**Danio rerio col2a1a (Col2a1a protein)**

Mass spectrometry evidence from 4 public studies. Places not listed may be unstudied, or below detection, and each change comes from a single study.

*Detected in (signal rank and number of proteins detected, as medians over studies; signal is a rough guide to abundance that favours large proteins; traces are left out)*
  larval trunk | #150 of 5700 (1 study)
  embryo | #260 of 1500 (1 study)
  eye | #270 of 560 (1 study)
  larva | #430 of 1300 (1 study)